== Chlorocebus sabaeus Periodic tryptophan protein 2 homolog (PWP2) ==

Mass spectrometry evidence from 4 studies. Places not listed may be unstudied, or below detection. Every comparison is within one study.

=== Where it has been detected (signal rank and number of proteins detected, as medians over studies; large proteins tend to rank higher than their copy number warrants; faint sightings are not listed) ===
COS-7 cells [rank 1100 of 7900 (1 study)]
Vero E6 cells [rank 1700 of 5100 (2 studies, 330 to 3200)]
Vero E6 cells (Chlorocebus sabaeus with Severe acute respiratory syndrome coronavirus 2) [rank 2300 of 4400 (3 studies, 410 to 3000)]